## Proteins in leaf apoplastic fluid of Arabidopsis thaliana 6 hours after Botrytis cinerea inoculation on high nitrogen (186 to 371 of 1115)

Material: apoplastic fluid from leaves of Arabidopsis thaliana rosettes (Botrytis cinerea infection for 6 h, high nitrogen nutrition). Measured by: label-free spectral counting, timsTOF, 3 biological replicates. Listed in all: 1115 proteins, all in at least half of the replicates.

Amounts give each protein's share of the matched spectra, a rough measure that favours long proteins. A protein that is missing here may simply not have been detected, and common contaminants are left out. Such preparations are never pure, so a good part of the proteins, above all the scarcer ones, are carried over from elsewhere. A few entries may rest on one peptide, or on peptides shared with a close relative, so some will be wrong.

| rank | gene | protein | abundance (%) | known location |
| --- | --- | --- | --- | --- |
| 186 | PMDH2 | Malate dehydrogenase 2, peroxisomal | 0.12 | peroxisome |
| 187 | GSTF2 | Glutathione S-transferase F2 | 0.12 | cytoplasm and cytosol |
| 188 | MDAR5 | Monodehydroascorbate reductase, chloroplastic/mitochondrial | 0.12 | plastid and chloroplast |
| 189 | PGIP1 | Polygalacturonase inhibitor 1 | 0.12 | secreted and cell wall |
| 190 | ANN1 | Annexin D1 | 0.12 | cytoplasm and cytosol |
| 191 | NADP-ME2 | NADP-dependent malic enzyme 2 | 0.12 | cytoplasm |
| 192 | PPD6 | PsbP domain-containing protein 6, chloroplastic | 0.12 | plastid and chloroplast |
| 193 | PNSL5 | Photosynthetic NDH subunit of lumenal location 5, chloroplastic | 0.12 | plastid and chloroplast |
| 194 | AOR | NADPH-dependent alkenal/one oxidoreductase, chloroplastic | 0.12 | plastid and chloroplast |
| 195 | HCF136 | Photosystem II stability/assembly factor HCF136, chloroplastic | 0.12 | plastid and chloroplast |
| 196 | At1g09310 | T31J12.3 protein | 0.12 |  |
| 197 | EGC2 | EG45-like domain containing protein 2 | 0.12 | secreted |
| 198 | PATL1 | Patellin-1 | 0.12 | membrane and cytoplasm |
| 199 | CAT3 | Catalase-3 | 0.12 | peroxisome |
| 200 | PRF2 | Profilin-2 | 0.12 | cytoplasm and cytoskeleton |
| 201 | FBA8 | Fructose-bisphosphate aldolase 8, cytosolic | 0.12 | cytoplasm and cytosol |
| 202 | CSP41A | Chloroplast stem-loop binding protein of 41 kDa a, chloroplastic | 0.11 | plastid and chloroplast |
| 203 | At1g33811 | GDSL esterase/lipase At1g33811 | 0.11 | secreted |
| 204 | GGAT1 | Glutamate--glyoxylate aminotransferase 1 | 0.11 | peroxisome |
| 205 | At5g05960 | AT5G05960 protein | 0.11 |  |
| 206 | AHB2 | Anaerobic nitrite reductase AHB2 | 0.11 | cytoplasm and nucleus |
| 207 | At2g15220 | Plant basic secretory protein (BSP) family protein | 0.11 |  |
| 208 | CWINV1 | Beta-fructofuranosidase, insoluble isoenzyme CWINV1 | 0.11 | secreted and extracellular space |
| 209 | FKBP16-3 | Peptidyl-prolyl cis-trans isomerase FKBP16-3, chloroplastic | 0.11 | plastid and chloroplast |
| 210 | OASB | Cysteine synthase, chloroplastic/chromoplastic | 0.11 | plastid and chloroplast |
| 211 | PDIL1-1 | Protein disulfide isomerase-like 1-1 | 0.11 | endoplasmic reticulum and vacuole |
| 212 | At4g24780 | Probable pectate lyase 18 | 0.11 |  |
| 213 | GDH1 | Glycine cleavage system H protein 1, mitochondrial | 0.1 | mitochondrion |
| 214 | APX1 | L-ascorbate peroxidase 1, cytosolic | 0.1 | cytoplasm |
| 215 | PER19 | Peroxidase 19 | 0.1 | secreted |
| 216 | AIG2B | Protein AIG2 B | 0.1 |  |
| 217 | At5g34940 | Heparanase-like protein 3 | 0.1 | lysosome and secreted |
| 218 | BAS1 | 2-Cys peroxiredoxin BAS1, chloroplastic | 0.1 | plastid and chloroplast |
| 219 | XTH31 | Xyloglucan endotransglucosylase/hydrolase protein 31 | 0.1 | secreted and cell wall |
| 220 | PER34 | Peroxidase 34 | 0.099 | secreted and vacuole |
| 221 | MDH1 | Malate dehydrogenase 1, cytoplasmic | 0.097 | cytoplasm |
| 222 | TIM | Triosephosphate isomerase, chloroplastic | 0.097 | plastid and chloroplast |
| 223 | ADH2 | Alcohol dehydrogenase class-3 | 0.097 | cytoplasm |
| 224 | EXPA11 | Expansin-A11 | 0.096 | secreted and cell wall |
| 225 | CPX1 | Coproporphyrinogen-III oxidase 1, chloroplastic | 0.094 | plastid and chloroplast |
| 226 | HEME2 | Uroporphyrinogen decarboxylase 2, chloroplastic | 0.094 | plastid and chloroplast |
| 227 | At1g53070 | Lectin-like protein At1g53070 | 0.094 | secreted and extracellular space |
| 228 | RAN1 | GTP-binding nuclear protein Ran-1 | 0.094 | nucleus |
| 229 | ACO3 | Aconitate hydratase 3, mitochondrial | 0.094 | mitochondrion and cytoplasm |
| 230 | At5g07830 | Heparanase-like protein 1 | 0.094 | lysosome and secreted |
| 231 | PME17 | Probable pectinesterase/pectinesterase inhibitor 17 | 0.093 | secreted and cell wall |
| 232 | CP12-1 | Calvin cycle protein CP12-1, chloroplastic | 0.093 | plastid and chloroplast |
| 233 | CLPT2 | ATP-dependent Clp protease ATP-binding subunit CLPT2, chloroplastic | 0.093 | plastid and chloroplast |
| 234 | DGR2 | Protein DUF642 L-GALACTONO-1,4-LACTONE-RESPONSIVE GENE 2 | 0.092 | secreted and cell wall |
| 235 | At3g56060 | Glucose-methanol-choline oxidoreductase N-terminal domain-containing protein | 0.092 |  |
| 236 | TRX5 | Thioredoxin H5 | 0.092 | cytoplasm |
| 237 | PAP26 | Bifunctional purple acid phosphatase 26 | 0.092 | vacuole |
| 238 | CYP38 | Peptidyl-prolyl cis-trans isomerase CYP38, chloroplastic | 0.092 | plastid and chloroplast |
| 239 | EXL1 | Protein EXORDIUM-like 1 | 0.091 | secreted and extracellular space |
| 240 | SHM4 | Serine hydroxymethyltransferase 4 | 0.09 | cytoplasm |
| 241 | GDPDL1 | Glycerophosphodiester phosphodiesterase GDPDL1 | 0.09 | cell membrane |
| 242 | ADG2 | Glucose-1-phosphate adenylyltransferase large subunit 1, chloroplastic | 0.09 | plastid and chloroplast |
| 243 | FAP1 | Fatty-acid-binding protein 1 | 0.09 | plastid and chloroplast |
| 244 | GAD2 | Glutamate decarboxylase 2 | 0.09 |  |
| 245 | ATTI6 | Defensin-like protein 197 | 0.09 | secreted |
| 246 | CYCLASE1 | Cyclase-like protein 1 | 0.09 | secreted and extracellular space |
| 247 | ASP5 | Aspartate aminotransferase, chloroplastic | 0.089 | plastid and chloroplast |
| 248 | At2g03980 | GDSL esterase/lipase At2g03980 | 0.089 | secreted |
| 249 | EXPB1 | Expansin-B1 | 0.089 | secreted and cell wall |
| 250 | EXL4 | Protein EXORDIUM-like 4 | 0.088 | secreted and extracellular space |
| 251 | GSTF10 | Glutathione S-transferase F10 | 0.088 | cytoplasm and cytosol |
| 252 | NIT1 | Nitrilase 1 | 0.087 |  |
| 253 | LTP5 | Non-specific lipid-transfer protein 5 | 0.085 |  |
| 254 | PPD2 | PsbP domain-containing protein 2, chloroplastic | 0.085 | plastid and chloroplast |
| 255 | UGP2 | UTP--glucose-1-phosphate uridylyltransferase 2 | 0.085 | cytoplasm |
| 256 | GAPB | Glyceraldehyde-3-phosphate dehydrogenase GAPB, chloroplastic | 0.085 | plastid and chloroplast |
| 257 | At2g15320 | Leucine-rich repeat (LRR) family protein | 0.084 |  |
| 258 | PER50 | Peroxidase 50 | 0.084 | secreted |
| 259 | FBA6 | Fructose-bisphosphate aldolase 6, cytosolic | 0.084 | cytoplasm and cytosol |
| 260 | LPD2 | Dihydrolipoyl dehydrogenase 2, chloroplastic | 0.084 | plastid and chloroplast |
| 261 | At2g35410 | Putative chloroplast RNA binding protein | 0.084 |  |
| 262 | GLDP2 | Glycine dehydrogenase (decarboxylating) 2, mitochondrial | 0.084 | mitochondrion |
| 263 | At4g24350 | Phosphorylase superfamily protein | 0.084 |  |
| 264 | RPL11 | Large ribosomal subunit protein uL11c | 0.084 | plastid and chloroplast |
| 265 | CDSP32 | Thioredoxin-like protein CDSP32, chloroplastic | 0.083 | plastid and chloroplast |
| 266 | GRXC2 | Glutaredoxin-C2 | 0.082 | cytoplasm |
| 267 | At4g28780 | GDSL esterase/lipase At4g28780 | 0.081 | secreted |
| 268 | PME44 | Probable pectinesterase/pectinesterase inhibitor 44 | 0.081 | secreted and cell wall |
| 269 | PCAP1 | Plasma membrane-associated cation-binding protein 1 | 0.081 | cell membrane and cytoplasm |
| 270 | At3g07010 | Probable pectate lyase 8 | 0.081 |  |
| 271 | At5g55050 | GDSL esterase/lipase At5g55050 | 0.081 | secreted |
| 272 | At2g20420 | Succinate--CoA ligase [ADP-forming] subunit beta, mitochondrial | 0.08 | mitochondrion |
| 273 | RNS1 | Ribonuclease 1 | 0.08 |  |
| 274 | At5g52970 | Thylakoid lumenal 15.0 kDa protein 2, chloroplastic | 0.08 | plastid and chloroplast |
| 275 | APS1 | Glucose-1-phosphate adenylyltransferase small subunit, chloroplastic | 0.079 | plastid and chloroplast |
| 276 | PER12 | Peroxidase 12 | 0.079 | secreted and vacuole |
| 277 | PPD4 | PsbP domain-containing protein 4, chloroplastic | 0.079 | plastid and chloroplast |
| 278 | PDF2.2 | Defensin-like protein 2 | 0.079 | secreted |
| 279 | LAP1 | Leucine aminopeptidase 1 | 0.079 | cytoplasm |
| 280 | ACO1 | Aconitate hydratase 1 | 0.078 | cytoplasm and mitochondrion |
| 281 | PRF1 | Profilin-1 | 0.078 | cytoplasm and cytoskeleton |
| 282 | ALDH11A3 | NADP-dependent glyceraldehyde-3-phosphate dehydrogenase | 0.078 | cytoplasm |
| 283 | APXS | L-ascorbate peroxidase S, chloroplastic/mitochondrial | 0.078 | mitochondrion and plastid |
| 284 | At3g58610 | Ketol-acid reductoisomerase, chloroplastic | 0.078 | plastid and chloroplast |
| 285 | CYSC1 | Bifunctional L-3-cyanoalanine synthase/cysteine synthase C1, mitochondrial | 0.078 | mitochondrion |
| 286 | GRP3 | Glycine-rich protein 3 | 0.078 | secreted and extracellular space |
| 287 | SCPL25 | Serine carboxypeptidase-like 25 | 0.078 | secreted |
| 288 | CYFBP | Fructose-1,6-bisphosphatase, cytosolic | 0.077 | cytoplasm and nucleus |
| 289 | GDH3 | Glycine cleavage system H protein 3, mitochondrial | 0.077 | mitochondrion |
| 290 | At4g39970 | Haloacid dehalogenase-like hydrolase domain-containing protein At4g39970 | 0.077 | plastid and chloroplast |
| 291 | RD21A | Cysteine proteinase RD21A | 0.076 | vacuole and Golgi |
| 292 | PME25 | Probable pectinesterase/pectinesterase inhibitor 25 | 0.076 | secreted and cell wall |
| 293 | PSBO1 | Oxygen-evolving enhancer protein 1-1, chloroplastic | 0.076 | plastid and chloroplast |
| 294 | NDK1 | Nucleoside diphosphate kinase 1 | 0.076 | peroxisome and nucleus |
| 295 | SBT4.14 | Subtilisin-like protease SBT4.14 | 0.074 |  |
| 296 | SFGH | S-formylglutathione hydrolase | 0.074 |  |
| 297 | UP3 | Stress-response A/B barrel domain-containing protein UP3 | 0.074 | peroxisome |
| 298 | TBL37 | Protein trichome birefringence-like 37 | 0.074 | membrane |
| 299 | CPN20 | 20 kDa chaperonin, chloroplastic | 0.074 | plastid and chloroplast |
| 300 | PER62 | Peroxidase 62 | 0.073 | secreted |
| 301 | GSTL3 | Glutathione S-transferase L3 | 0.073 | cytoplasm and cytosol |
| 302 | FLA2 | Fasciclin-like arabinogalactan protein 2 | 0.073 | cell membrane |
| 303 | At4g18253 | Receptor Serine/Threonine kinase-like protein | 0.073 |  |
| 304 | PER21 | Peroxidase 21 | 0.073 |  |
| 305 | CLPC1 | Chaperone protein ClpC1, chloroplastic | 0.073 | plastid and chloroplast |
| 306 | At3g26720 | Alpha-mannosidase At3g26720 | 0.072 |  |
| 307 | At3g26380 | Alpha-galactosidase | 0.072 |  |
| 308 | At5g23400 | (thale cress) hypothetical protein | 0.072 |  |
| 309 | FD2 | Ferredoxin-2, chloroplastic | 0.072 | plastid and chloroplast |
| 310 | DIR21 | Dirigent protein 21 | 0.072 | secreted |
| 311 | At4g01130 | GDSL esterase/lipase At4g01130 | 0.071 | secreted |
| 312 | SSL11 | Protein STRICTOSIDINE SYNTHASE-LIKE 11 | 0.071 | vacuole |
| 313 | PETs | Polyprotein of EF-Ts, chloroplastic | 0.071 | plastid and chloroplast |
| 314 | SBT1.4 | Subtilisin-like protease SBT1.4 | 0.071 | secreted |
| 315 | RBG7 | Glycine-rich RNA-binding protein 7 | 0.071 | cytoplasm and nucleus |
| 316 | CP12-2 | Calvin cycle protein CP12-2, chloroplastic | 0.071 | plastid and chloroplast |
| 317 | DAP | LL-diaminopimelate aminotransferase, chloroplastic | 0.07 | plastid and chloroplast |
| 318 | PME51 | Probable pectinesterase/pectinesterase inhibitor 51 | 0.07 | secreted and cell wall |
| 319 | CRK9 | Putative cysteine-rich receptor-like protein kinase 9 | 0.07 | secreted |
| 320 | At5g08300 | Succinate--CoA ligase [ADP-forming] subunit alpha-1, mitochondrial | 0.068 | mitochondrion |
| 321 | XTH32 | Probable xyloglucan endotransglucosylase/hydrolase protein 32 | 0.068 | secreted and cell wall |
| 322 | PETE | Plastocyanin minor isoform, chloroplastic | 0.068 | plastid and chloroplast |
| 323 | At4g34480 | Glucan endo-1,3-beta-glucosidase 7 | 0.068 | secreted and cell wall |
| 324 | SIR | Assimilatory sulfite reductase (ferredoxin), chloroplastic | 0.067 | plastid and chloroplast |
| 325 | CYP19-3 | Peptidyl-prolyl cis-trans isomerase CYP19-3 | 0.067 | cytoplasm |
| 326 | MPA1 | Puromycin-sensitive aminopeptidase | 0.066 |  |
| 327 | RIDA | Reactive Intermediate Deaminase A, chloroplastic | 0.066 | plastid and chloroplast |
| 328 | FLA1 | Fasciclin-like arabinogalactan protein 1 | 0.065 | secreted and extracellular space |
| 329 | TBL41 | Protein trichome birefringence-like 41 | 0.065 | membrane |
| 330 | GDH2 | Glutamate dehydrogenase 2 | 0.065 | mitochondrion |
| 331 | At5g16400 | Thioredoxin F2, chloroplastic | 0.064 | plastid and chloroplast |
| 332 | AAO | L-ascorbate oxidase | 0.064 | secreted |
| 333 | CRSP | CO(2)-response secreted protease | 0.064 | secreted and cell wall |
| 334 | EBM | Mannosylglycoprotein endo-beta-mannosidase | 0.063 |  |
| 335 | MSR4 | Peptide methionine sulfoxide reductase A4, chloroplastic | 0.063 | plastid and chloroplast |
| 336 | At3g07320 | glucan endo-1,3-beta-D-glucosidase | 0.063 |  |
| 337 | EXLA2 | Expansin-like A2 | 0.063 | secreted |
| 338 | LTD | Protein LHCP TRANSLOCATION DEFECT | 0.063 | plastid and chloroplast |
| 339 | ACX1 | Peroxisomal acyl-coenzyme A oxidase 1 | 0.063 | peroxisome |
| 340 | TIG | Trigger factor-like protein TIG, Chloroplastic | 0.063 | plastid and chloroplast |
| 341 | GASA14 | Gibberellin-regulated protein 14 | 0.062 | secreted |
| 342 | At5g58110 | AT5g58110/k21l19_90 | 0.062 |  |
| 343 | ACO2 | Aconitate hydratase 2, mitochondrial | 0.061 | mitochondrion |
| 344 | ARPN | Basic blue protein | 0.061 | secreted and extracellular space |
| 345 | GRP3S | Glycine-rich protein 3 short isoform | 0.061 | secreted and extracellular space |
| 346 | AIR3 | Subtilisin-like protease SBT5.3 | 0.061 | secreted and cell wall |
| 347 | PDLP3 | Plasmodesmata-located protein 3 | 0.061 | cell membrane and cell junction |
| 348 | MSRB2 | Peptide methionine sulfoxide reductase B2, chloroplastic | 0.06 | plastid and chloroplast |
| 349 | QCT | Glutaminyl-peptide cyclotransferase | 0.06 | endoplasmic reticulum |
| 350 | GLYK | D-glycerate 3-kinase, chloroplastic | 0.06 | plastid and chloroplast |
| 351 | LPD1 | Dihydrolipoyl dehydrogenase 1, mitochondrial | 0.06 | mitochondrion |
| 352 | XTH18 | Probable xyloglucan endotransglucosylase/hydrolase protein 18 | 0.06 | secreted and cell wall |
| 353 | OASA1 | Cysteine synthase 1 | 0.06 | cytoplasm |
| 354 | GRXS12 | Monothiol glutaredoxin-S12, chloroplastic | 0.06 | plastid and chloroplast |
| 355 | RD22 | BURP domain protein RD22 | 0.059 |  |
| 356 | AGP31 | Non-classical arabinogalactan protein 31 | 0.059 | secreted and cell wall |
| 357 | MOD1 | Enoyl-[acyl-carrier-protein] reductase [NADH], chloroplastic | 0.059 | plastid and chloroplast |
| 358 | CEL1 | Endoglucanase 8 | 0.059 | secreted |
| 359 | CAD9 | Probable cinnamyl alcohol dehydrogenase 9 | 0.058 |  |
| 360 | PGMP | Phosphoglucomutase, chloroplastic | 0.058 | plastid and chloroplast |
| 361 | At5g66590 | (thale cress) hypothetical protein | 0.058 |  |
| 362 | At1g04680 | Probable pectate lyase 1 | 0.058 |  |
| 363 | TUFA | Elongation factor Tu, chloroplastic | 0.058 | plastid and chloroplast |
| 364 | APM1 | Aminopeptidase M1 | 0.057 | membrane and microsome membrane |
| 365 | HHL1 | Protein HHL1, chloroplastic | 0.057 | plastid and chloroplast |
| 366 | OPR3 | 12-oxophytodienoate reductase 3 | 0.057 | peroxisome |
| 367 | RPL6C | Large ribosomal subunit protein eL6x | 0.057 |  |
| 368 | RBG8 | Glycine-rich RNA-binding protein 8 | 0.057 | cytoplasm and nucleus |
| 369 | FUC1 | Alpha-L-fucosidase 1 | 0.057 | secreted and extracellular space |
| 370 | At1g67280 | Probable lactoylglutathione lyase, chloroplastic | 0.056 | plastid and chloroplast |
| 371 | P23-1 | Co-chaperone protein p23-1 | 0.056 | cytoplasm and nucleus |